== Caenorhabditis elegans CELE_Y57A10A.26 GST N-terminal domain-containing protein [Q9NA74] ==

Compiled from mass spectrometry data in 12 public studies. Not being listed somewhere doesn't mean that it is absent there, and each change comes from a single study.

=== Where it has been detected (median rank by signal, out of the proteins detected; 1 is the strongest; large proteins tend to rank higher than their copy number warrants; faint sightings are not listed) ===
- young adult: rank 1100 of 5200 (2 studies, 950 to 1200)
- dauer larva: rank 880 of 3100 (1 study)
- larva: rank 990 of 3300 (1 study)
- whole organism: rank 1600 of 3800 (3 studies, 700 to 1800)
- whole body: rank 1900 of 5100 (3 studies, 1300 to 2000)
- adult worm: rank 1200 of 1900 (1 study)
- whole animal: rank 2200 of 6000 (1 study)

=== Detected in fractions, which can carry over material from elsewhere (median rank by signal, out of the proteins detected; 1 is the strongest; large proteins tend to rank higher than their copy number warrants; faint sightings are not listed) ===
- whole-animal lysate, insoluble fraction: rank 300 of 2700 (1 study)
- whole-animal lysate, soluble fraction: rank 490 of 4000 (1 study)

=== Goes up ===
- adult day 10 vs adult day 1 [single whole adult Caenorhabditis elegans worms]: 3.2x (n=10)
- adult day 5 vs adult day 1 [single whole adult Caenorhabditis elegans worms]: 2.7x (n=11)
- day 15 vs day 1 of adulthood, wild type [whole adult C. elegans worms]: 2.1x (n=4)
- adult day 12 vs adult day 2, both control RNAi [whole adult Caenorhabditis elegans worms fed E. coli HT115]: 3.8x (n=5)